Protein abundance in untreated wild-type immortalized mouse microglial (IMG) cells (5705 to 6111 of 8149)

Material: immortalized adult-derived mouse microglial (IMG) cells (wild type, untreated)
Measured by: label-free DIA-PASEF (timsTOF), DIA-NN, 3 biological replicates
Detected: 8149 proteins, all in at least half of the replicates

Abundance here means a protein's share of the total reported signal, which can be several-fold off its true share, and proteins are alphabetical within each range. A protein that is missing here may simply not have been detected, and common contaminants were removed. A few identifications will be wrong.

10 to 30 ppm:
1110059E24Rik, RIKEN cDNA 1110059E24 gene
1700030K09Rik, RIKEN cDNA 1700030K09 gene
5730455P16Rik, RIKEN cDNA 5730455P16 gene
6030458C11Rik, RIKEN cDNA 6030458C11 gene
8030462N17Rik, RIKEN cDNA 8030462N17 gene
9930111J21Rik2, RIKEN cDNA 9930111J21 gene 2
A630001G21Rik, RIKEN cDNA A630001G21 gene
Abcc5, ATP-binding cassette sub-family C member 5
Abcd2, ATP-binding cassette sub-family D member 2
Abcd4, Lysosomal cobalamin transporter ABCD4
Abl2, Tyrosine-protein kinase ABL2
Actr6, Actin-related protein 6
Adam9, Disintegrin and metalloproteinase domain-containing protein 9
Adck1, AarF domain-containing protein kinase 1
Aftph, Aftiphilin
Alg13, UDP-N-acetylglucosamine transferase subunit ALG13
Alkbh1, Nucleic acid dioxygenase ALKBH1
Alkbh6, Probable RNA/DNA demethylase ALKBH6
Anapc10, Anaphase-promoting complex subunit 10
Ank2, Ankyrin-2
Ankrd40, Ankyrin repeat domain-containing protein 40
Anks1a, Ankyrin repeat and SAM domain-containing protein 1A
Apbb2, Amyloid beta precursor protein binding family B member 2
Arhgap12, Rho GTPase-activating protein 12
Arhgap44, Rho GTPase-activating protein 44
Arhgef11, Rho guanine nucleotide exchange factor (GEF) 11
Arid2, AT-rich interactive domain-containing protein 2
Arl4c, ADP-ribosylation factor-like protein 4C
Asf1b, Histone chaperone ASF1B
Asxl2, Putative Polycomb group protein ASXL2
Atf6, Cyclic AMP-dependent transcription factor ATF-6 alpha
Atg4a, Cysteine protease ATG4A
Atp11a, Phospholipid-transporting ATPase IH
Atr, Serine/threonine-protein kinase ATR
Atrn, Attractin
Axin1, Axin-1
B3glct, Beta-1,3-glucosyltransferase
BC004004, cDNA sequence BC004004
Birc6, Dual E2 ubiquitin-conjugating enzyme/E3 ubiquitin-protein ligase BIRC6
Blm, RecQ-like DNA helicase BLM
Blnk, B-cell linker protein
Bltp3b, Bridge-like lipid transfer protein family member 3B
Bola3, BolA-like protein 3
Borcs7, BLOC-1-related complex subunit 7
Brd7, Bromodomain-containing protein 7
Bscl2, Seipin
Btbd9, BTB/POZ domain-containing protein 9
C2cd2l, Phospholipid transfer protein C2CD2L
Camk1d, Calcium/calmodulin-dependent protein kinase type 1D
Camlg, Guided entry of tail-anchored proteins factor CAMLG
Camsap1, Calmodulin-regulated spectrin-associated protein 1
Card19, Caspase recruitment domain-containing protein 19
Casp7, Caspase-7
Cbll1, E3 ubiquitin-protein ligase Hakai
Cbx8, Chromobox protein homolog 8
Ccdc91, Coiled-coil domain-containing protein 91
Ccdc97, Coiled-coil domain-containing protein 97
Ccnt2, Cyclin-T2
Cd33, Myeloid cell surface antigen CD33
Cd37, Leukocyte antigen CD37
Cdan1, Codanin-1
Cdc26, Anaphase-promoting complex subunit CDC26
Cdk19, Cyclin-dependent kinase 19
Cdk5rap1, Mitochondrial tRNA methylthiotransferase CDK5RAP1
Cdk8, Cyclin-dependent kinase 8
Cdkn1b, Cyclin-dependent kinase inhibitor 1B
Cdpf1, Cysteine-rich DPF motif domain-containing protein 1
Cep57, Centrosomal protein of 57 kDa
Cep72, Centrosomal protein of 72 kDa
Cep78, Centrosomal protein of 78 kDa
Cerk, Ceramide kinase
Chac2, Putative glutathione-specific gamma-glutamylcyclotransferase 2
Chd6, Chromodomain-helicase-DNA-binding protein 6
Chek1, Serine/threonine-protein kinase Chk1
Chmp5, Charged multivesicular body protein 5
Clasrp, CLK4-associating serine/arginine rich protein
Clcn5, H(+)/Cl(-) exchange transporter 5
Clec12a, C-type lectin domain family 12 member A
Clec16a, Protein CLEC16A
Cmpk2, UMP-CMP kinase 2, mitochondrial
Cmtr2, Cap-specific mRNA (nucleoside-2'-O-)-methyltransferase 2
Cnnm4, Metal transporter CNNM4
Cox16, Cytochrome c oxidase assembly protein COX16 homolog, mitochondrial
Cry1, Cryptochrome-1
Cyhr1, Cysteine and histidine-rich protein 1
Cyld, Ubiquitin carboxyl-terminal hydrolase CYLD
Daam1, Disheveled-associated activator of morphogenesis 1
Dalrd3, DALR anticodon-binding domain-containing protein 3
Dcaf11, DDB1- and CUL4-associated factor 11
Dennd4a, DENN/MADD domain-containing 4A
Depdc7, DEP domain-containing protein 7
Derl2, Derlin-2
Desi2, Deubiquitinase DESI2
Diaph3, Protein diaphanous homolog 3
Dipk2a, Divergent protein kinase domain 2A
Dmxl2, DmX-like protein 2
Dnajb9, DnaJ homolog subfamily B member 9
Dpep2, Dipeptidase 2
Dpm3, Dolichol-phosphate mannosyltransferase subunit 3
Dpp8, Dipeptidyl peptidase 8
Dpy19l4, Probable C-mannosyltransferase DPY19L4
Dram2, DNA damage-regulated autophagy modulator protein 2
Dus1l, tRNA-dihydrouridine(16/17) synthase [NAD(P)(+)]-like
Dxo, Decapping and exoribonuclease protein
Ebag9, Receptor-binding cancer antigen expressed on SiSo cells
Elf2, ETS-related transcription factor Elf-2
Entpd4, Ectonucleoside triphosphate diphosphohydrolase 4
Entpd7, Ectonucleoside triphosphate diphosphohydrolase 7
Epc1, Enhancer of polycomb homolog 1
Extl2, Exostosin-like 2
Fam118b, Protein FAM118B
Fam133b, Protein FAM133B
Fam151b, Protein FAM151B
Fam3a, Protein FAM3A
Fancd2, Fanconi anemia group D2 protein homolog
Fbh1, F-box DNA helicase 1
Fbxl15, F-box/LRR-repeat protein 15
Fbxl3, F-box/LRR-repeat protein 3
Fbxo33, F-box only protein 33
Fcgr1, High affinity immunoglobulin gamma Fc receptor I
Fer, Tyrosine-protein kinase Fer
Fitm2, Acyl-coenzyme A diphosphatase FITM2
Fkbp9, Peptidyl-prolyl cis-trans isomerase FKBP9
Fosl2, Fos-related antigen 2
Foxk2, Forkhead box protein K2
Foxo3, Forkhead box protein O3
Foxred2, FAD-dependent oxidoreductase domain-containing protein 2
Fpgs, Folylpolyglutamate synthase, mitochondrial
Fuca2, Plasma alpha-L-fucosidase
Gabpb1, GA-binding protein subunit beta-1
Gatc, Glutamyl-tRNA(Gln) amidotransferase subunit C, mitochondrial
Gga3, ADP-ribosylation factor-binding protein GGA3
Ggps1, Geranylgeranyl pyrophosphate synthase
Ghdc, GH3 domain-containing protein
Gid8, Glucose-induced degradation protein 8 homolog
Gigyf1, GRB10-interacting GYF protein 1
Gmnn, Geminin
Gna11, Guanine nucleotide-binding protein subunit alpha-11
Gng2, Guanine nucleotide-binding protein G(I)/G(S)/G(O) subunit gamma-2
Gpat4, Glycerol-3-phosphate acyltransferase 4
Gse1, Genetic suppressor element 1
Gtpbp8, GTP-binding protein 8
Haus7, HAUS augmin-like complex subunit 7
Hck, Tyrosine-protein kinase HCK
Hesx1, Homeobox expressed in ES cells 1
Hycc1, Hyccin
Ift27, Intraflagellar transport protein 27 homolog
Il2rg, Cytokine receptor common subunit gamma
Il7r, Interleukin-7 receptor subunit alpha
Ing3, Inhibitor of growth protein 3
Ino80c, INO80 complex subunit C
Ino80d, INO80 complex subunit D
Irak2, Interleukin-1 receptor-associated kinase-like 2
Itfg2, KICSTOR complex protein ITFG2
Itgal, Integrin alpha-L
Itgb7, Integrin beta-7
Itm2c, Integral membrane protein 2C
Jade2, E3 ubiquitin-protein ligase Jade-2
Jmy, Junction-mediating and -regulatory protein
Kansl1, KAT8 regulatory NSL complex subunit 1
Kcnn4, Intermediate conductance calcium-activated potassium channel protein 4
Kdm5c, Lysine-specific demethylase 5C
Kiaa0513, Uncharacterized protein KIAA0513
Kif21a, Kinesin-like protein KIF21A
Kmt5c, Histone-lysine N-methyltransferase KMT5C
Knstrn, Small kinetochore-associated protein
Lcmt2, tRNA wybutosine-synthesizing protein 4
Ldb1, LIM domain-binding protein 1
Lpcat4, Lysophospholipid acyltransferase LPCAT4
Lpgat1, Acyl-CoA:lysophosphatidylglycerol acyltransferase 1
Lrrfip2, Leucine-rich repeat flightless-interacting protein 2
Lsm14b, Protein LSM14 homolog B
Maco1, Macoilin
Magi1, Membrane-associated guanylate kinase, WW and PDZ domain-containing protein 1
Map2k6, Dual specificity mitogen-activated protein kinase kinase 6
Map3k1, Mitogen-activated protein kinase kinase kinase 1
Map3k5, Mitogen-activated protein kinase kinase kinase 5
Mapkap1, Target of rapamycin complex 2 subunit MAPKAP1
Mat2b, Methionine adenosyltransferase 2 subunit beta
Mblac1, Metallo-beta-lactamase domain-containing protein 1
Mbtps1, Membrane-bound transcription factor site-1 protease
Mcoln2, Mucolipin-2
Mcrip2, MAPK regulated corepressor interacting protein 2
Mea1, Male-enhanced antigen 1
Meaf6, Chromatin modification-related protein MEAF6
Melk, Maternal embryonic leucine zipper kinase
Mettl15, 12S rRNA N(4)-cytidine methyltransferase METTL15
Mettl17, Ribosome assembly protein METTL17, mitochondrial
Mettl27, Methyltransferase-like 27
Mff, Mitochondrial fission factor
Mfn2, Mitofusin-2
Mgat4b, Alpha-1,3-mannosyl-glycoprotein 4-beta-N-acetylglucosaminyltransferase B
Mgat5, Alpha-1,6-mannosylglycoprotein 6-beta-N-acetylglucosaminyltransferase A
Micall2, MICAL-like protein 2
Mief1, Mitochondrial dynamics protein MID51
Mkln1, Muskelin
Mmgt2, Membrane magnesium transporter 2
Mpv17l2, Mpv17-like protein 2
Mtatp6, ATP synthase F(0) complex subunit a
Mtf2, Metal-response element-binding transcription factor 2
Mthfs, 5-formyltetrahydrofolate cyclo-ligase
Mtmr10, Myotubularin-related protein 10
Mtres1, Mitochondrial transcription rescue factor 1
Mzt2, Mitotic-spindle organizing protein 2
Nbeal1, Neurobeachin-like 1
Ndst1, Bifunctional heparan sulfate N-deacetylase/N-sulfotransferase 1
Neil3, Endonuclease 8-like 3
Nek1, Serine/threonine-protein kinase Nek1
Nfam1, NFAT activation molecule 1
Nfatc3, Nuclear factor of activated T-cells, cytoplasmic 3
Nkapd1, NKAP domain-containing 1
Nme6, Nucleoside diphosphate kinase 6
Nsl1, Kinetochore-associated protein NSL1 homolog
Nsmce4a, Non-structural maintenance of chromosomes element 4
Ntaq1, Protein N-terminal glutamine amidohydrolase
Oas2, 2'-5'-oligoadenylate synthase 2
Ogfod2, 2-oxoglutarate and iron-dependent oxygenase domain-containing protein 2
Oma1, Metalloendopeptidase OMA1, mitochondrial
Padi2, Protein-arginine deiminase type-2
Pak4, Serine/threonine-protein kinase PAK 4
Pan2, PAN2-PAN3 deadenylation complex catalytic subunit Pan2
Pank1, Pantothenate kinase 1
Pcdh7, Protocadherin 7
Pcif1, mRNA (2'-O-methyladenosine-N(6)-)-methyltransferase
Pdlim2, PDZ and LIM domain protein 2
Pdlim7, PDZ and LIM domain protein 7
Pex12, Peroxisome assembly protein 12
Phf2, Lysine-specific demethylase PHF2
Phf20l1, PHD finger protein 20-like protein 1
Phkb, Phosphorylase b kinase regulatory subunit beta
Phospho1, Phosphoethanolamine/phosphocholine phosphatase
Phyhd1, Phytanoyl-CoA dioxygenase domain-containing protein 1
Phykpl, 5-phosphohydroxy-L-lysine phospho-lyase
Pias4, E3 SUMO-protein ligase PIAS4
Pigq, Phosphatidylinositol N-acetylglucosaminyltransferase subunit Q
Pip5k1c, Phosphatidylinositol 4-phosphate 5-kinase type-1 gamma
Plekhf1, Pleckstrin homology domain-containing family F member 1
Plpp5, Phospholipid phosphatase 5
Pms2, Mismatch repair endonuclease PMS2
Pnkd, Probable thioesterase PNKD
Poglut3, Protein O-glucosyltransferase 3
Pole2, DNA polymerase epsilon subunit 2
Polr3gl, DNA-directed RNA polymerase III subunit RPC7-like
Polr3h, DNA-directed RNA polymerase III subunit RPC8
Ppcdc, Phosphopantothenoylcysteine decarboxylase
Pphln1, Periphilin-1
Prkaa2, 5'-AMP-activated protein kinase catalytic subunit alpha-2
Prkci, Protein kinase C iota type
Prr14, Proline-rich protein 14
Ptar1, Protein prenyltransferase alpha subunit repeat-containing 1
Ptdss2, Phosphatidylserine synthase 2
Pten, Phosphatidylinositol 3,4,5-trisphosphate 3-phosphatase and dual-specificity protein phosphatase PTEN
Ptpn9, Tyrosine-protein phosphatase non-receptor type 9
Q80WR5, UPF0688 protein C1orf174 homolog
Q91WD4, UPF0415 protein C7orf25 homolog
Rab11fip1, Rab11 family-interacting protein 1
Rab29, Ras-related protein Rab-7L1
Rab2b, Ras-related protein Rab-2B
Racgap1, Rac GTPase-activating protein 1
Rad51, DNA repair protein RAD51 homolog 1
Rad51ap1, RAD51-associated protein 1
Rai14, Ankycorbin
Ralbp1, RalA-binding protein 1
Ralgapa1, Ral GTPase-activating protein subunit alpha-1
Rbm45, RNA-binding protein 45
Rbms2, RNA-binding motif, single-stranded-interacting protein 2
Rdh10, Retinol dehydrogenase 10
Recql4, ATP-dependent DNA helicase Q4
Retreg1, Reticulophagy regulator 1
Retreg2, Reticulophagy regulator 2
Rex1bd, Required for excision 1-B domain-containing protein
Rgl2, Ral guanine nucleotide dissociation stimulator-like 2
Rin2, Ras and Rab interactor 2
Ring1, E3 ubiquitin-protein ligase RING1
Rnf10, E3 ubiquitin-protein ligase RNF10
Rnf17, RING finger protein 17
Rnf220, E3 ubiquitin-protein ligase Rnf220
Rpain, RPA-interacting protein
Rpl32-ps, Putative large ribosomal subunit protein eL32'
Rps6ka4, Ribosomal protein S6 kinase alpha-4
Rps6kb2, Ribosomal protein S6 kinase beta-2
Rps6kc1, Ribosomal protein S6 kinase delta-1
Rras, Ras-related protein R-Ras
Rrp36, Ribosomal RNA processing protein 36 homolog
Rtel1, Regulator of telomere elongation helicase 1
S100a6, Protein S100-A6
Scrn2, Secernin-2
Sdf2, Stromal cell-derived factor 2
Selenoo, Protein adenylyltransferase SelO, mitochondrial
Serf2, Small EDRK-rich factor 2
Sh2d3c, SH2 domain-containing protein 3C
Sh3glb2, Endophilin-B2
Sik3, Serine/threonine-protein kinase SIK3
Sil1, Nucleotide exchange factor SIL1
Sipa1l3, Signal-induced proliferation-associated 1-like protein 3
Sirt3, NAD-dependent protein deacetylase sirtuin-3
Sirt6, NAD-dependent protein deacylase sirtuin-6
Slc25a19, Mitochondrial thiamine pyrophosphate carrier
Slc25a26, Mitochondrial S-adenosylmethionine carrier protein
Slc25a30, Kidney mitochondrial carrier protein 1
Slc25a46, Mitochondrial outer membrane protein SLC25A46
Slc30a1, Proton-coupled zinc antiporter SLC30A1
Slc30a9, Proton-coupled zinc antiporter SLC30A9, mitochondrial
Slc35c1, GDP-fucose transporter 1
Smarcd1, SWI/SNF-related matrix-associated actin-dependent regulator of chromatin subfamily D member 1
Smg5, Nonsense-mediated mRNA decay factor SMG5
Smim12, Small integral membrane protein 12
Smpd1, Sphingomyelin phosphodiesterase
Snx10, Sorting nexin-10
Snx33, Sorting nexin-33
Sp140, Sp140 nuclear body protein
Spdl1, Protein Spindly
Spg11, Spatacsin
Spsb2, SPRY domain-containing SOCS box protein 2
Sra1, Steroid receptor RNA activator 1
St3gal2, CMP-N-acetylneuraminate-beta-galactosamide-alpha-2,3-sialyltransferase 2
Stard7, StAR-related lipid transfer protein 7, mitochondrial
Stat5a, Signal transducer and activator of transcription 5A
Stk17b, Serine/threonine-protein kinase 17B
Stx18, Syntaxin-18
Stx6, Syntaxin-6
Syne3, Nesprin-3
Tacc2, Transforming acidic coiled-coil-containing protein 2
Tada1, Transcriptional adapter 1
Taf1, Transcription initiation factor TFIID subunit 1
Taf11, Transcription initiation factor TFIID subunit 11
Taf1c, TATA box-binding protein-associated factor RNA polymerase I subunit C
Taf4, TATA-box-binding protein-associated factor 4
Tango6, Transport and Golgi organization protein 6 homolog
Tank, TRAF family member-associated NF-kappa-B activator
Tbc1d24, TBC1 domain family member 24
Tbc1d25, TBC1 domain family member 25
Tbc1d8b, TBC1 domain family member 8B
Tbck, TBC domain-containing protein kinase-like protein
Tbrg1, Transforming growth factor beta regulator 1
Tent2, Poly(A) RNA polymerase GLD2
Thap11, THAP domain-containing protein 11
Thap12, 52 kDa repressor of the inhibitor of the protein kinase
Them4, Acyl-coenzyme A thioesterase THEM4
Thumpd2, U6 snRNA (guanine-N(2))-methyltransferase THUMPD2
Ticam2, TIR domain-containing adapter molecule 2
Tifa, TRAF-interacting protein with FHA domain-containing protein A
Timeless, Protein timeless homolog
Tipin, TIMELESS-interacting protein
Tm7sf3, Transmembrane 7 superfamily member 3
Tmco6, Transmembrane and coiled-coil domain-containing protein 6
Tmem126b, Complex I assembly factor TMEM126B, mitochondrial
Tmem135, Transmembrane protein 135
Tmem144, Transmembrane protein 144
Tmem147, BOS complex subunit TMEM147
Tmem223, Transmembrane protein 223
Tmem254, Transmembrane protein 254
Tmem41a, Transmembrane protein 41A
Tmem87b, Transmembrane protein 87B
Tnip1, TNFAIP3-interacting protein 1
Tnks, Poly [ADP-ribose] polymerase tankyrase-1
Togaram1, TOG array regulator of axonemal microtubules protein 1
Tonsl, Tonsoku-like protein
Tpst2, Protein-tyrosine sulfotransferase 2
Traf2, TNF receptor-associated factor 2
Traf6, TNF receptor-associated factor 6
Trim47, E3 ubiquitin-protein ligase TRIM47
Trip4, Activating signal cointegrator 1
Trmt44, Probable tRNA (uracil-O(2)-)-methyltransferase
Trpm7, Transient receptor potential cation channel subfamily M member 7
Tsen15, tRNA-splicing endonuclease subunit Sen15
Tsen2, tRNA-splicing endonuclease subunit Sen2
Tstd3, Thiosulfate sulfurtransferase/rhodanese-like domain-containing protein 3
Ttc21b, Tetratricopeptide repeat protein 21B
Ttc3, E3 ubiquitin-protein ligase TTC3
Tti1, TELO2-interacting protein 1 homolog
Tti2, TELO2-interacting protein 2
Ttk, Dual specificity protein kinase TTK
Ttyh3, Protein tweety homolog 3
Tubal3, Tubulin alpha chain-like 3
Tubb3, Tubulin beta-3 chain
Tulp3, Tubby-related protein 3
Tyk2, Non-receptor tyrosine-protein kinase TYK2
Ube2q2, Ubiquitin-conjugating enzyme E2 Q2
Ube3b, Ubiquitin-protein ligase E3B
Uros, Uroporphyrinogen-III synthase
Usp38, Ubiquitin carboxyl-terminal hydrolase 38
Usp40, Ubiquitin carboxyl-terminal hydrolase 40
Vcpkmt, Protein N-lysine methyltransferase METTL21D
Vezt, Vezatin
Wdr35, WD repeat-containing protein 35
Wdr76, WD repeat-containing protein 76
Wfs1, Wolframin
Wwox, WW domain-containing oxidoreductase
Yeats2, YEATS domain-containing protein 2
Zbtb1, Zinc finger and BTB domain-containing protein 1
Zc3h3, Zinc finger CCCH domain-containing protein 3
Zfand1, AN1-type zinc finger protein 1
Zfp617, Zfp617 protein
Zfp930, Zinc finger protein 930
Zfyve26, Zinc finger FYVE domain-containing protein 26
Znf131, Zinc finger protein 131
Znf24, Zinc finger protein 24
Znf263, Zinc finger protein 263
Znf318, Zinc finger protein 318
Znf385a, Zinc finger protein 385A
Znf451, E3 SUMO-protein ligase ZNF451
Znf574, Zinc finger protein 574
Znf609, Zinc finger protein 609
Znf771, Zinc finger protein 771
Znf865, Zinc finger protein 865
Zrsr2, U2 small nuclear ribonucleoprotein auxiliary factor 35 kDa subunit-related protein 2